# rmd-3 (Regulator of Microtubule Dynamics) in Caenorhabditis elegans [Q17510]

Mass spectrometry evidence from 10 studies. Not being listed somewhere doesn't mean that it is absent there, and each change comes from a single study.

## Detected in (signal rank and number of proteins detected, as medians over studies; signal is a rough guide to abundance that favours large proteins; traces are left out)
* young adult	no. 1900 of 5400 (1 study)
* whole body	no. 2300 of 5100 (2 studies, 1200 to 3300)
* whole organism	no. 2500 of 5100 (3 studies, 1400 to 3500)

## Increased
* adult day 10 vs adult day 5, in single whole adult Caenorhabditis elegans worms: 4.4× (n=10)
* 200 µg/mL silica nanoparticles vs water mock control, in whole 4-day-old adult Caenorhabditis elegans EG1285 unc-47p::GFP GABAergic reporter worms: 2.4× (n=6)
* metformin (100 mM) vs untreated, in wild-type worms, in whole wild-type Caenorhabditis elegans worms grown on E. coli: 1.6× (n=3)

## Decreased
* adult day 5 vs adult day 1, in single whole adult Caenorhabditis elegans worms: 2.6× (n=11)
* day 6 vs day 0, wild type, in insoluble protein aggregates from Caenorhabditis elegans: 1.9× (n=3)
* added Sip1 vs no added chaperone, in insoluble fraction of lysate from non-synchronized hsp-17 deletion Caenorhabditis elegans heated at 37 °C: 2.1× (n=4)
* cisplatin (300 ug/ml, 6 h) vs untreated, in sek-1 mutants, in 1-day-old adult Caenorhabditis elegans sek-1 mutant worms: 1.3× (n=4)